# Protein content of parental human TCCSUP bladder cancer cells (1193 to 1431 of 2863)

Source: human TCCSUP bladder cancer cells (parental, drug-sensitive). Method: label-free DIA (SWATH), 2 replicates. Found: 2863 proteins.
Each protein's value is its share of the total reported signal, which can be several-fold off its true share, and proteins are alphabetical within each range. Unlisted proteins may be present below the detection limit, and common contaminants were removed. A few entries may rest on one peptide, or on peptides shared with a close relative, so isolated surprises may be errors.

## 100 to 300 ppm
- Acetyl-CoA carboxylase 1 (ACACA)
- Golgi resident protein GCP60 (ACBD3)
- Acyl-coenzyme A thioesterase 9, mitochondrial (ACOT9)
- Arf-GAP domain and FG repeat-containing protein 1 (AGFG1)
- Aldehyde dehydrogenase family 16 member A1 (ALDH16A1)
- AP-1 complex subunit beta-1 (AP1B1)
- AP-1 complex subunit mu-1 (AP1M1)
- Apoptosis inhibitor 5 (API5)
- MICOS complex subunit MIC26 (APOO)
- Arf-GAP with Rho-GAP domain, ANK repeat and PH domain-containing protein 1 (ARAP1)
- Rho GTPase-activating protein 17 (ARHGAP17)
- ADP-ribosylation factor-like protein 2 (ARL2)
- Damage-control phosphatase ARMT1 (ARMT1)
- Actin-related protein 2/3 complex subunit 1A (ARPC1A)
- Activating signal cointegrator 1 complex subunit 3 (ASCC3)
- ATP synthase F(0) complex subunit k, mitochondrial (ATP5MK)
- ATP synthase peripheral stalk subunit OSCP, mitochondrial (ATP5PO)
- Late secretory pathway protein AVL9 homolog (AVL9)
- Branched-chain-amino-acid aminotransferase, mitochondrial (BCAT2)
- Protein bicaudal D homolog 2 (BICD2)
- BH3-interacting domain death agonist (BID)
- Flavin reductase (NADPH) (BLVRB)
- Bromodomain-containing protein 4 (BRD4)
- Protein BUD31 homolog (BUD31)
- Complement C3 (C3)
- Multifunctional protein CAD (CAD)
- Calumenin (CALU)
- Caspase-1 (CASP1)
- Coiled-coil domain-containing protein 50 (CCDC50)
- CD2 antigen cytoplasmic tail-binding protein 2 (CD2BP2)
- Cysteine and histidine-rich domain-containing protein 1 (CHORDC1)
- CDGSH iron-sulfur domain-containing protein 2 (CISD2)
- Protein canopy homolog 2 (CNPY2)
- Coatomer subunit beta (COPB1)
- Coatomer subunit gamma-2 (COPG2)
- COP9 signalosome complex subunit 4 (COPS4)
- Cytochrome c oxidase copper chaperone (COX17)
- Cytochrome c oxidase subunit 5A, mitochondrial (COX5A)
- Copine-1 (CPNE1)
- Cleavage and polyadenylation specificity factor subunit 1 (CPSF1)
- Exportin-2 (CSE1L)
- Casein kinase I isoform delta (CSNK1D)
- Src substrate cortactin (CTTN)
- Cullin-2 (CUL2)
- N(G),N(G)-dimethylarginine dimethylaminohydrolase 1 (DDAH1)
- DNA damage-binding protein 1 (DDB1)
- ATP-dependent RNA helicase DDX42 (DDX42)
- Probable ATP-dependent RNA helicase DDX56 (DDX56)
- Pre-mRNA-splicing factor ATP-dependent RNA helicase PRP16 (DHX38)
- Diablo IAP-binding mitochondrial protein (DIABLO)
- Disks large homolog 1 (DLG1)
- DnaJ homolog subfamily B member 1 (DNAJB1)
- DnaJ homolog subfamily B member 12 (DNAJB12)
- Dolichol-phosphate mannosyltransferase subunit 1 (DPM1)
- Dipeptidyl peptidase 9 (DPP9)
- Dystonin (DST)
- Deoxyuridine 5'-triphosphate nucleotidohydrolase, mitochondrial (DUT)
- Cytoplasmic dynein 1 heavy chain 1 (DYNC1H1)
- Cytoplasmic dynein 1 intermediate chain 2 (DYNC1I2)
- 116 kDa U5 small nuclear ribonucleoprotein component (EFTUD2)
- Eukaryotic translation initiation factor 2 subunit 2 (EIF2S2)
- ER membrane protein complex subunit 2 (EMC2)
- ER membrane protein complex subunit 4 (EMC4)
- Endoplasmic reticulum membrane protein complex subunit 7 (EMC7)
- Exocyst complex component 8 (EXOC8)
- Exosome complex component RRP41 (EXOSC4)
- Exosome complex component RRP45 (EXOSC9)
- Protein FAM50A (FAM50A)
- F-box only protein 22 (FBXO22)
- IgGFc-binding protein (FCGBP)
- Pre-mRNA 3'-end-processing factor FIP1 (FIP1L1)
- Filamin-B (FLNB)
- Follistatin-related protein 1 (FSTL1)
- UDP-glucose 4-epimerase (GALE)
- Glutamate--cysteine ligase catalytic subunit (GCLC)
- Stalled ribosome sensor GCN1 (GCN1)
- Elongation factor G, mitochondrial (GFM1)
- Glutamine--fructose-6-phosphate aminotransferase [isomerizing] 1 (GFPT1)
- Gamma-glutamylcyclotransferase (GGCT)
- Glutaminase kidney isoform, mitochondrial (GLS)
- Guanine nucleotide-binding protein G(I)/G(S)/G(O) subunit gamma-12 (GNG12)
- Golgi-associated PDZ and coiled-coil motif-containing protein (GOPC)
- GrpE protein homolog 1, mitochondrial (GRPEL1)
- Glycogen synthase kinase-3 alpha (GSK3A)
- Glutathione S-transferase omega-1 (GSTO1)
- Glutathione S-transferase P (GSTP1)
- Transcription initiation factor IIB (GTF2B)
- General transcription factor 3C polypeptide 1 (GTF3C1)
- Guanylate kinase (GUK1)
- Glycogenin-1 (GYG1)
- Histone deacetylase 1 (HDAC1)
- Beta-hexosaminidase subunit alpha (HEXA)
- Adenosine 5'-monophosphoramidase HINT1 (HINT1)
- Hexokinase-2 (HK2)
- HLA class I histocompatibility antigen, alpha chain E (HLA-E)
- High mobility group protein B3 (HMGB3)
- Hydroxymethylglutaryl-CoA synthase, cytoplasmic (HMGCS1)
- Heterogeneous nuclear ribonucleoproteins C1/C2 (HNRNPC)
- Heterogeneous nuclear ribonucleoprotein H2 (HNRNPH2)
- Heterogeneous nuclear ribonucleoprotein R (HNRNPR)
- Heterogeneous nuclear ribonucleoprotein U-like protein 2 (HNRNPUL2)
- 17S U2 SnRNP complex component HTATSF1 (HTATSF1)
- Putative hydroxypyruvate isomerase (HYI)
- Isocitrate dehydrogenase [NAD] subunit alpha, mitochondrial (IDH3A)
- Isopentenyl-diphosphate Delta-isomerase 1 (IDI1)
- Interferon-induced protein 44 (IFI44)
- NF-kappa-B essential modulator (IKBKG)
- Immunity-related GTPase family Q protein (IRGQ)
- Inositol-3-phosphate synthase 1 (ISYNA1)
- Integrin alpha-3 (ITGA3)
- Kinesin-like protein KIF23 (KIF23)
- Laminin subunit alpha-4 (LAMA4)
- Ragulator complex protein LAMTOR2 (LAMTOR2)
- DISP complex protein LRCH3 (LRCH3)
- Lysophospholipase-like protein 1 (LYPLAL1)
- Complex III assembly factor LYRM7 (LYRM7)
- Mitogen-activated protein kinase 3 (MAPK3)
- Microtubule-associated protein RP/EB family member 3 (MAPRE3)
- Midkine (MDK)
- Mediator of RNA polymerase II transcription subunit 1 (MED1)
- Mediator of RNA polymerase II transcription subunit 4 (MED4)
- Methionine aminopeptidase 1 (METAP1)
- Microsomal glutathione S-transferase 2 (MGST2)
- MMS19 nucleotide excision repair protein homolog (MMS19)
- Large ribosomal subunit protein mL44 (MRPL44)
- Small ribosomal subunit protein mS31 (MRPS31)
- mRNA turnover protein 4 homolog (MRTO4)
- Cytochrome c oxidase subunit 2 (MT-CO2)
- Monofunctional C1-tetrahydrofolate synthase, mitochondrial (MTHFD1L)
- Metaxin-2 (MTX2)
- Multivesicular body subunit 12A (MVB12A)
- Myoferlin (MYOF)
- Alpha-soluble NSF attachment protein (NAPA)
- Nibrin (NBN)
- Neurochondrin (NCDN)
- Nucleolin (NCL)
- Nuclear receptor coactivator 5 (NCOA5)
- NADH dehydrogenase [ubiquinone] iron-sulfur protein 5 (NDUFS5)
- NADH dehydrogenase [ubiquinone] iron-sulfur protein 7, mitochondrial (NDUFS7)
- NADH dehydrogenase [ubiquinone] iron-sulfur protein 8, mitochondrial (NDUFS8)
- Negative elongation factor B (NELFB)
- Nexilin (NEXN)
- H/ACA ribonucleoprotein complex subunit 2 (NHP2)
- Protein Niban 2 (NIBAN2)
- Nucleolar protein 14 (NOP14)
- Nucleolar protein 56 (NOP56)
- 5'(3')-deoxyribonucleotidase, cytosolic type (NT5C)
- Nuclear ubiquitous casein and cyclin-dependent kinase substrate 1 (NUCKS1)
- Nuclear pore complex protein Nup160 (NUP160)
- Nuclear pore complex protein Nup214 (NUP214)
- Nuclear pore complex protein Nup88 (NUP88)
- Prolyl 4-hydroxylase subunit alpha-1 (P4HA1)
- Palladin (PALLD)
- Poly [ADP-ribose] polymerase 1 (PARP1)
- PEST proteolytic signal-containing nuclear protein (PCNP)
- Phosphoglucomutase-1 (PGM1)
- GPI-anchor transamidase component PIGU (PIGU)
- Urokinase plasminogen activator surface receptor (PLAUR)
- Protein O-glucosyltransferase 2 (POGLUT2)
- DNA-directed RNA polymerases I and III subunit RPAC1 (POLR1C)
- DNA-directed RNA polymerase II subunit RPB3 (POLR2C)
- DNA-directed RNA polymerase II subunit RPB7 (POLR2G)
- Serine/threonine-protein phosphatase 4 catalytic subunit (PPP4C)
- cAMP-dependent protein kinase catalytic subunit alpha (PRKACA)
- Pre-mRNA-processing-splicing factor 8 (PRPF8)
- Phosphoribosyl pyrophosphate synthase-associated protein 1 (PRPSAP1)
- Proteasome subunit beta type-8 (PSMB8)
- 26S proteasome regulatory subunit 4 (PSMC1)
- 26S proteasome non-ATPase regulatory subunit 12 (PSMD12)
- PSME3-interacting protein (PSME3IP1)
- Phosphoserine phosphatase (PSPH)
- Prostaglandin reductase 1 (PTGR1)
- Tyrosine-protein phosphatase non-receptor type 23 (PTPN23)
- Nicotinate-nucleotide pyrophosphorylase [carboxylating] (QPRT)
- Ras-related protein Rab-21 (RAB21)
- Rab3 GTPase-activating protein non-catalytic subunit (RAB3GAP2)
- Double-strand-break repair protein rad21 homolog (RAD21)
- UV excision repair protein RAD23 homolog B (RAD23B)
- Ran GTPase-activating protein 1 (RANGAP1)
- RNA-binding protein 4 (RBM4)
- Reticulocalbin-1 (RCN1)
- Aminopeptidase B (RNPEP)
- Ribosome production factor 2 homolog (RPF2)
- Ribosomal L1 domain-containing protein 1 (RSL1D1)
- Protein S100-A10 (S100A10)
- Ribosome maturation protein SBDS (SBDS)
- Secretory carrier-associated membrane protein 2 (SCAMP2)
- Stromal cell-derived factor 2-like protein 1 (SDF2L1)
- Protein SEC13 homolog (SEC13)
- Protein transport protein Sec23B (SEC23B)
- Selenoprotein H (SELENOH)
- Septin-2 (SEPTIN2)
- Serpin B6 (SERPINB6)
- Splicing factor 3B subunit 1 (SF3B1)
- Splicing factor 3B subunit 6 (SF3B6)
- Small glutamine-rich tetratricopeptide repeat-containing protein alpha (SGTA)
- Serine hydroxymethyltransferase, cytosolic (SHMT1)
- U1 small nuclear ribonucleoprotein A (SNRPA)
- Beta-2-syntrophin (SNTB2)
- Sorting nexin-5 (SNX5)
- Superoxide dismutase [Mn], mitochondrial (SOD2)
- Signal peptide peptidase-like 2A (SPPL2A)
- Single-stranded DNA-binding protein, mitochondrial (SSBP1)
- FACT complex subunit SSRP1 (SSRP1)
- Signal transducing adapter molecule 1 (STAM)
- STAM-binding protein (STAMBP)
- Serine/threonine-protein kinase 4 (STK4)
- Serine-threonine kinase receptor-associated protein (STRAP)
- Syntaxin-6 (STX6)
- Transcription elongation factor SPT5 (SUPT5H)
- Transgelin (TAGLN)
- Transaldolase (TALDO1)
- Tubulin-specific chaperone D (TBCD)
- THO complex subunit 6 (THOC6)
- Mitochondrial import receptor subunit TOM22 homolog (TOMM22)
- Trafficking protein particle complex subunit 4 (TRAPPC4)
- E3 ubiquitin/ISG15 ligase TRIM25 (TRIM25)
- Telomerase RNA component interacting RNase (TRIR)
- TSC22 domain family protein 2 (TSC22D2)
- Pre-rRNA-processing protein TSR1 homolog (TSR1)
- Tubulin alpha-1C chain (TUBA1C)
- Gamma-tubulin complex component 2 (TUBGCP2)
- Thioredoxin, mitochondrial (TXN2)
- E3 ubiquitin-protein ligase UBR4 (UBR4)
- Ubiquitin carboxyl-terminal hydrolase isozyme L5 (UCHL5)
- Ubiquitin recognition factor in ER-associated degradation protein 1 (UFD1)
- UDP-glucose 6-dehydrogenase (UGDH)
- UDP-glucuronosyltransferase 1A6 (UGT1A6)
- Uridine phosphorylase 1 (UPP1)
- Cytochrome b-c1 complex subunit 1, mitochondrial (UQCRC1)
- Ubiquitin carboxyl-terminal hydrolase 15 (USP15)
- WW domain-binding protein 11 (WBP11)
- WD repeat and FYVE domain-containing protein 1 (WDFY1)
- WD repeat-containing protein 1 (WDR1)
- Ribosome biogenesis protein WDR12 (WDR12)
- WD repeat-containing protein 18 (WDR18)
- pre-mRNA 3' end processing protein WDR33 (WDR33)
- 5'-3' exoribonuclease 2 (XRN2)
- YTH domain-containing family protein 2 (YTHDF2)